# Sulfhydryl oxidase 1 (QSOX1), Arabidopsis thaliana [Q8W4J3]

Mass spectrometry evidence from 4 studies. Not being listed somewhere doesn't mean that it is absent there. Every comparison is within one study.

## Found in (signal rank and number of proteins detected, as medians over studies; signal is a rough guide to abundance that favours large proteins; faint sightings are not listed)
- root; rank 3800 of 7800 (2 studies, 3100 to 4500)

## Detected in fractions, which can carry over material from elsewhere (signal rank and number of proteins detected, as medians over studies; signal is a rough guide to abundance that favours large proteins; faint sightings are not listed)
- seed, monosomes; rank 1700 of 6300 (1 study)

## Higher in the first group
- seedlings of Arabidopsis thaliana Col-0; 150 mM NaCl for 2 days vs untreated, in Col-0: quantified only in Col-0 salt (n=3)

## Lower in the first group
- seeds of Arabidopsis thaliana accession Col-0; imbibed (48 h) vs after-ripened seeds, monosomal fraction: 4x (n=3)
- seeds of Arabidopsis thaliana accession Cvi-0; imbibed (48 h) vs after-ripened seeds, monosomal fraction: 8.9x (n=3)